# Cellular communication network factor 2 (CCN2), Canis lupus [J9NTX8]

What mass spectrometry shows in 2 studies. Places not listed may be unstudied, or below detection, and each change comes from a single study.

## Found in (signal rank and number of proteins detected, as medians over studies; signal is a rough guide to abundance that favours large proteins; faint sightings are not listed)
  endothelial colony-forming cells	rank 770 of 7200 (1 study)
  cerebrospinal fluid	rank 410 of 1000 (1 study)

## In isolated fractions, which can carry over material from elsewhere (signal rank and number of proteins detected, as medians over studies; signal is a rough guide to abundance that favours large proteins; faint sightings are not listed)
  cerebrospinal fluid, depleted of abundant proteins	rank 270 of 1100 (1 study)